## APZ42_028089, GCS light chain in Daphnia magna

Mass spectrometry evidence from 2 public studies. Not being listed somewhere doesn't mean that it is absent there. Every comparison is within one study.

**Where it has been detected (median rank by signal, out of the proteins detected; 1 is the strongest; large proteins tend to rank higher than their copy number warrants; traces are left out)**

• gut | #770 of 5000 (1 study)
• whole organism | #790 of 2300 (1 study)
• whole body | #1900 of 4400 (1 study)